Proteome of Staphylococcus aureus clinical isolate BPH2760 after 2 h in RPMI 1640 [1-203 of 1019]

Staphylococcus aureus strain BPH2760, a clinical isolate from a sepsis pathogen reference project, was grown overnight in brain heart infusion broth. The cells were then transferred to the defined cell-culture medium RPMI 1640 for 2 h. They were washed, lysed with lysostaphin and bead beating, and their proteins were digested and quantified by data-independent (SWATH) mass spectrometry against a strain-specific protein database.

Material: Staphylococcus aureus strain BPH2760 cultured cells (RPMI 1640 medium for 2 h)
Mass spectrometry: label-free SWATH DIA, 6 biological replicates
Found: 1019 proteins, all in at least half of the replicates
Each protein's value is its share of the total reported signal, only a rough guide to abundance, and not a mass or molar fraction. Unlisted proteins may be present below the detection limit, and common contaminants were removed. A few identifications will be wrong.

| gene name | protein name | amount (ppm) |
| --- | --- | --- |
| pflB | Formate acetyltransferase | 76000 |
| gapA1 | Glyceraldehyde-3-phosphate dehydrogenase 1 | 60000 |
| tuf | Elongation factor Tu | 46000 |
| ldh1 | L-lactate dehydrogenase 1 | 22000 |
| adh | Alcohol dehydrogenase | 21000 |
| fusA | Elongation factor G | 17000 |
| eno | Enolase | 16000 |
| SACOL1759 | Putative universal stress protein SACOL1759 | 15000 |
| pyk | Pyruvate kinase | 13000 |
| pdhB | Pyruvate dehydrogenase E1 component subunit beta | 13000 |
| pdhD | Dihydrolipoyl dehydrogenase | 12000 |
| fda | Fructose-bisphosphate aldolase class 1 | 11000 |
| clpL | ATP-dependent Clp protease ATP-binding subunit ClpL | 10000 |
| pgk | Phosphoglycerate kinase | 9800 |
| pdhC | Dihydrolipoyllysine-residue acetyltransferase component of pyruvate dehydrogenase complex | 9000 |
| atpD | ATP synthase subunit beta | 8000 |
| cysK | Cysteine synthase | 7400 |
| pgi | Glucose-6-phosphate isomerase | 7300 |
| asp23 | Alkaline shock protein 23 | 7200 |
| fba | Fructose-bisphosphate aldolase | 7100 |
| tpiA | Triosephosphate isomerase | 6900 |
| rpsE | Small ribosomal subunit protein uS5 | 6800 |
| thrS | Threonine--tRNA ligase | 6700 |
| rpsC | Small ribosomal subunit protein uS3 | 6500 |
| ahpC | Alkyl hydroperoxide reductase C | 6400 |
| tsf | Elongation factor Ts | 6400 |
| sodA | Superoxide dismutase [Mn/Fe] 1 | 6300 |
| mqo2 | Probable malate:quinone oxidoreductase 2 | 6200 |
| tkt | Transketolase | 6100 |
| dnaK | Chaperone protein DnaK | 5900 |
| rpsF | Small ribosomal subunit protein bS6 | 5900 |
| rpsA | Small ribosomal subunit protein bS1 | 5800 |
| rpoB | DNA-directed RNA polymerase subunit beta | 5700 |
| purH | Bifunctional purine biosynthesis protein PurH | 5400 |
| guaB | Inosine-5'-monophosphate dehydrogenase | 5300 |
| rplL | Large ribosomal subunit protein bL12 | 5000 |
| gnd | 6-phosphogluconate dehydrogenase, decarboxylating | 5000 |
| rpoC | DNA-directed RNA polymerase subunit beta' | 4900 |
| rplM | Large ribosomal subunit protein uL13 | 4700 |
| rpsD | Small ribosomal subunit protein uS4 | 4700 |
| glnA | Glutamine synthetase | 4700 |
| ackA | Acetate kinase | 4700 |
| floA | Flotillin-like protein FloA | 4600 |
| rplF | Large ribosomal subunit protein uL6 | 4500 |
| pdhA | Pyruvate dehydrogenase E1 component subunit alpha | 4500 |
| ptsI | Phosphoenolpyruvate-protein phosphotransferase | 4400 |
| atpA | ATP synthase subunit alpha | 4400 |
| rplS | Large ribosomal subunit protein bL19 | 4400 |
| carB | Carbamoyl phosphate synthase large chain | 4400 |
| rpsB | Small ribosomal subunit protein uS2 | 4400 |
| ftsZ | Cell division protein FtsZ | 4400 |
| rplE | Large ribosomal subunit protein uL5 | 4300 |
| hup | DNA-binding protein HU | 4300 |
| purL | Phosphoribosylformylglycinamidine synthase subunit PurL | 4300 |
| rpsM | Small ribosomal subunit protein uS13 | 4200 |
| rpsI | Small ribosomal subunit protein uS9 | 4100 |
| pdxS | Pyridoxal 5'-phosphate synthase subunit PdxS | 4100 |
| rpoA | DNA-directed RNA polymerase subunit alpha | 4000 |
| ptsH | Phosphocarrier protein HPr | 3900 |
| gpmI | 2,3-bisphosphoglycerate-independent phosphoglycerate mutase | 3800 |
| tig | Trigger factor | 3600 |
| rplA | Large ribosomal subunit protein uL1 | 3600 |
| rpsH | Small ribosomal subunit protein uS8 | 3400 |
| rplU | Large ribosomal subunit protein bL21 | 3200 |
| purD | Phosphoribosylamine--glycine ligase | 3200 |
| pta | Phosphate acetyltransferase | 3000 |
| pyrC | Dihydroorotase | 3000 |
| infB | Translation initiation factor IF-2 | 3000 |
| SACOL0135 | bifunctional acetaldehyde-CoA/alcohol dehydrogenase | 2900 |
| argF | Ornithine carbamoyltransferase | 2800 |
| ald1 | Alanine dehydrogenase 1 | 2800 |
| ldhD | D-lactate dehydrogenase | 2800 |
| pfkA | ATP-dependent 6-phosphofructokinase | 2800 |
| rpsJ | Small ribosomal subunit protein uS10 | 2700 |
| frr | Ribosome-recycling factor | 2700 |
| arcA | Arginine deiminase | 2700 |
| rplB | Large ribosomal subunit protein uL2 | 2700 |
| gatB | Aspartyl/glutamyl-tRNA(Asn/Gln) amidotransferase subunit B | 2600 |
| guaA | GMP synthase [glutamine-hydrolyzing] | 2600 |
| purB | Adenylosuccinate lyase | 2600 |
| SACOL1801 | Putative dipeptidase SACOL1801 | 2600 |
| ldh2 | L-lactate dehydrogenase 2 | 2600 |
| codY | Global transcriptional regulator CodY | 2600 |
| SACOL1789 | UPF0478 protein SACOL1789 | 2500 |
| upp | Uracil phosphoribosyltransferase | 2500 |
| glpD | Aerobic glycerol-3-phosphate dehydrogenase | 2500 |
| tal | transaldolase | 2400 |
| acpP | Acyl carrier protein | 2400 |
| hchA | Protein/nucleic acid deglycase HchA | 2400 |
| purA | Adenylosuccinate synthetase | 2400 |
| hpf | Ribosome hibernation promotion factor | 2300 |
| cshA | DEAD-box ATP-dependent RNA helicase CshA | 2300 |
| menB | 1,4-dihydroxy-2-naphthoyl-CoA synthase | 2300 |
| qoxA | Probable quinol oxidase subunit 2 | 2200 |
| rpmC | Large ribosomal subunit protein uL29 | 2200 |
| glyQS | Glycine--tRNA ligase | 2200 |
| pyc | pyruvate carboxylase | 2100 |
| SACOL0944 | Type II NADH:quinone oxidoreductase | 2100 |
| acnA | Aconitate hydratase A | 2000 |
| purM | Phosphoribosylformylglycinamidine cyclo-ligase | 2000 |
| fhs | Formate--tetrahydrofolate ligase | 2000 |
| rpmD | Large ribosomal subunit protein uL30 | 1900 |
| lacG | 6-phospho-beta-galactosidase | 1900 |
| rpsS | Small ribosomal subunit protein uS19 | 1900 |
| rplY | Large ribosomal subunit protein bL25 | 1900 |
| rpsG | Small ribosomal subunit protein uS7 | 1800 |
| groEL | Chaperonin GroEL | 1800 |
| glmS | Glutamine--fructose-6-phosphate aminotransferase [isomerizing] | 1800 |
| tdcB | L-threonine dehydratase catabolic TdcB | 1800 |
| rplJ | Large ribosomal subunit protein uL10 | 1800 |
| glyA | Serine hydroxymethyltransferase | 1800 |
| rplK | Large ribosomal subunit protein uL11 | 1700 |
| ileS | Isoleucine--tRNA ligase | 1700 |
| rpsL | Small ribosomal subunit protein uS12 | 1700 |
| asnS | Asparagine--tRNA ligase | 1700 |
| deoD2 | purine-nucleoside phosphorylase | 1700 |
| trxB | Thioredoxin reductase | 1700 |
| trxA | Thioredoxin | 1700 |
| lysS | Lysine--tRNA ligase | 1700 |
| sarA | Transcriptional regulator SarA | 1600 |
| purQ | Phosphoribosylformylglycinamidine synthase subunit PurQ | 1600 |
| gluD | NAD-specific glutamate dehydrogenase | 1600 |
| arcB | Ornithine carbamoyltransferase, catabolic | 1600 |
| ilvE | Probable branched-chain-amino-acid aminotransferase | 1600 |
| ptsG | PTS system glucose-specific EIICBA component | 1600 |
| isaB | Immunodominant staphylococcal antigen B | 1600 |
| SACOL2163 | UPF0457 protein SACOL2163 | 1600 |
| pdp | Pyrimidine-nucleoside phosphorylase | 1500 |
| pyrG | CTP synthase | 1500 |
| sucC | Succinate--CoA ligase [ADP-forming] subunit beta | 1500 |
| gatA | Glutamyl-tRNA(Gln) amidotransferase subunit A | 1500 |
| glmM | Phosphoglucosamine mutase | 1500 |
| pnp | Polyribonucleotide nucleotidyltransferase | 1400 |
| purS | phosphoribosylformylglycinamidine synthase subunit PurS | 1400 |
| alaS | Alanine--tRNA ligase | 1400 |
| argS | Arginine--tRNA ligase | 1400 |
| valS | Valine--tRNA ligase | 1400 |
| ppaC | Probable manganese-dependent inorganic pyrophosphatase | 1400 |
| SACOL2296 | Putative 2-hydroxyacid dehydrogenase SACOL2296 | 1400 |
| serS | Serine--tRNA ligase | 1400 |
| dltA | D-alanine--D-alanyl carrier protein ligase | 1400 |
| rplD | Large ribosomal subunit protein uL4 | 1400 |
| ahpF | Alkyl hydroperoxide reductase subunit F | 1400 |
| typA | translational GTPase TypA | 1400 |
| ftnA | Bacterial non-heme ferritin | 1400 |
| pepF | oligoendopeptidase F | 1300 |
| rplW | Large ribosomal subunit protein uL23 | 1300 |
| SACOL1912 | glucosamine-6-phosphate isomerase | 1300 |
| dat | D-alanine aminotransferase | 1300 |
| gltX | Glutamate--tRNA ligase | 1300 |
| SACOL0220 | nitric oxide dioxygenase | 1300 |
| SACOL0973 | Uncharacterized protein SACOL0973 | 1300 |
| deoB | Phosphopentomutase | 1300 |
| ftsA | Cell division protein FtsA | 1300 |
| fabF | 3-oxoacyl-[acyl-carrier-protein] synthase 2 | 1300 |
| purF | Amidophosphoribosyltransferase | 1300 |
| rnj2 | Ribonuclease J 2 | 1200 |
| rnj1 | Ribonuclease J 1 | 1200 |
| SACOL0912 | UPF0337 protein SACOL0912 | 1200 |
| prs | Ribose-phosphate pyrophosphokinase | 1200 |
| purC | Phosphoribosylaminoimidazole-succinocarboxamide synthase | 1200 |
| SACOL0918 | Iron-sulfur cluster assembly SufBD family protein SACOL0918 | 1200 |
| ftsH | ATP-dependent metallopeptidase FtsH/Yme1/Tma family protein | 1200 |
| pyrH | Uridylate kinase | 1200 |
| dnaN | Beta sliding clamp | 1200 |
| zwf | glucose-6-phosphate dehydrogenase | 1200 |
| nusA | transcription termination/antitermination protein NusA | 1200 |
| hemL1 | Glutamate-1-semialdehyde 2,1-aminomutase 1 | 1200 |
| SACOL0792 | class 1b ribonucleoside-diphosphate reductase subunit alpha | 1100 |
| pyrD | quinone-dependent dihydroorotate dehydrogenase | 1100 |
| rplQ | Large ribosomal subunit protein bL17 | 1100 |
| adk | Adenylate kinase | 1100 |
| proS | Proline--tRNA ligase | 1100 |
| clpC | ATP-dependent Clp protease ATP-binding subunit ClpC | 1100 |
| metG | Methionine--tRNA ligase | 1100 |
| secA1 | Protein translocase subunit SecA 1 | 1100 |
| fabI | enoyl-[acyl-carrier-protein] reductase FabI | 1100 |
| copA | Copper-exporting P-type ATPase | 1100 |
| clpB | Chaperone protein ClpB | 1100 |
| rpmA | Large ribosomal subunit protein bL27 | 1100 |
| SACOL2561 | hydroxymethylglutaryl-CoA synthase | 1100 |
| ccpA | Catabolite control protein A | 1000 |
| yajC | preprotein translocase subunit YajC | 1000 |
| rpsK | Small ribosomal subunit protein uS11 | 1000 |
| SACOL0914 | Fe-S cluster assembly ATPase SufC | 1000 |
| butA | Diacetyl reductase [(S)-acetoin forming] | 1000 |
| pyrB | Aspartate carbamoyltransferase catalytic subunit | 1000 |
| icd | Isocitrate dehydrogenase [NADP] | 1000 |
| tyrS | Tyrosine--tRNA ligase | 990 |
| rplC | Large ribosomal subunit protein uL3 | 980 |
| arcC1 | Carbamate kinase 1 | 970 |
| SACOL1792 | DUF4479 domain-containing protein | 970 |
| purE | 5-(carboxyamino)imidazole ribonucleotide mutase | 960 |
| aspS | Aspartate--tRNA ligase | 940 |
| fabG | 3-oxoacyl-[acyl-carrier-protein] reductase FabG | 940 |
| SACOL1427 | ATP-binding cassette domain-containing protein | 940 |
| SACOL2534 | Putative NAD(P)H nitroreductase SACOL2534 | 930 |
| SACOL1753 | universal stress protein | 920 |
| atpH | ATP synthase subunit delta | 900 |
| sucD | Succinate--CoA ligase [ADP-forming] subunit alpha | 890 |
| gyrB | DNA gyrase subunit B | 880 |
| tpx | Thiol peroxidase | 870 |
| budB | acetolactate synthase AlsS | 870 |

Glycolytic and fermentative enzymes rank highest, led by formate acetyltransferase (pflB) and glyceraldehyde-3-phosphate dehydrogenase 1, with elongation factor Tu third. L-lactate dehydrogenase, alcohol dehydrogenase and elongation factor G follow, and many ribosomal proteins are also abundant. The list covers soluble proteins well but likely under-represents surface-anchored and membrane proteins.